ZNF398, Zinc finger protein 398 in Homo sapiens [Q8TD17]

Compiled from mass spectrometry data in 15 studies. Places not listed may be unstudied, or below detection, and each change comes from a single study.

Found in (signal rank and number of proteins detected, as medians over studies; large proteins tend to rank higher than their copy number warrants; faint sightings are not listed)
- blastocyst  rank 2500 of 5800 (1 study)
- 2-cell embryo  rank 3700 of 6100 (1 study)
- germinal vesicle oocytes  rank 4000 of 6000 (1 study)
- A549 cells  rank 4700 of 7900 (1 study)
- induced pluripotent stem cells  rank 5400 of 7900 (1 study)

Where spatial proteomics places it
- nucleus  NCI-H1975 cells, NCI-H2009 cells

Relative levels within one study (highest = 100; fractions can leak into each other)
- HCC1569 cells 100, SK-BR-3 cells 91, HCC1187 cells 88, HCC1954 cells 72, down to HCC1937 cells 50
- RPMI-8402 cells 100, Kasumi-2 cells 70, COG-LL-319h cells 61, MOLT-3 cells 59, down to DND-41 cells 28

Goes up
- human HEK293T cells; MG132 vs DMSO in cysteine-free medium: 2.6-fold (n=4)
- human induced pluripotent stem cells differentiated into keratinocytes in culture; passage 0 vs day 17 of differentiation: 2.1-fold (n=5)

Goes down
- human HEK cells with inducible His-tagged AFG3L2; doxycycline-induced AFG3L2 E408Q vs uninduced (DMSO): 1.9-fold (n=5)
- induced hepatocytes differentiated from human iPSCs in culture vs human induced pluripotent stem cells; induced hepatocytes vs iPSCs, both control: quantified only in iPSC control (n=5)
- human KOLF2.1J iPSCs differentiated into neurons in culture; day 3 of neuronal differentiation vs undifferentiated iPSCs: 7-fold (n=5)
- human NCI-H1944 lung adenocarcinoma cells; IFN-γ (24 h) vs no IFN-γ, both with PTP4A1 siRNA: 1.4-fold (n=3)
- human NCI-H1944 lung adenocarcinoma cells; IFN-γ (48 h) vs no IFN-γ, both with PTP4A1 siRNA: 1.5-fold (n=3)
- human naive pluripotent stem cells differentiated in 2D culture toward trophectoderm; 2% DMSO vs N2B27 medium without DMSO: 2.7-fold

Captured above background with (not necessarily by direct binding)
- anti-IGF2BP3 or control IgG immunoprecipitates from human HCT116 cells; anti-IGF2BP3 pull-down with RNase wash vs control IgG, DMSO vehicle: quantified only in IGF2BP3 DMSO RNase (n=3)
- streptavidin pull-downs of biotinylated proteins from human HEK293T cells expressing miniTurbo fusions; ZNF746 miniTurbo pull-down (DMSO) vs NLS-miniTurbo control: quantified only in ZNF746 DMSO (n=3)
- anti-FLAG pull-downs from human HEK293T cells; Flag-YTHDC1 pull-down vs empty vector pull-down: quantified only in YTHDC1 WT (n=3)